LOC_Os03g06240 – YTH domain-containing family protein, Oryza sativa

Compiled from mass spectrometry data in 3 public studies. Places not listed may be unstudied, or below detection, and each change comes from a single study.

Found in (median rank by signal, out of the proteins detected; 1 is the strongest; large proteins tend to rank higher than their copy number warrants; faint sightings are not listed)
leaf	rank 1700 of 4500 (2 studies, 1500 to 1900)
leaf (Oryza sativa with Magnaporthe oryzae)	rank 1500 of 2300 (1 study)
seedling	rank 2200 of 4200 (1 study)